Chlorocebus sabaeus Structural maintenance of chromosomes protein (SMC2) [A0A0D9RFT6]

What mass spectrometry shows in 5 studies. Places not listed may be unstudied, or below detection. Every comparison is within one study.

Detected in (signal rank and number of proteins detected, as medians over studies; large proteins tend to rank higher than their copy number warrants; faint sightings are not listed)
- Vero E6 cells | no. 610 of 5100 (2 studies, 210 to 1000)
- Vero E6 cells (Chlorocebus sabaeus with Severe acute respiratory syndrome coronavirus 2) | no. 670 of 4300 (4 studies, 220 to 1100)
- COS-7 cells | no. 1600 of 7900 (1 study)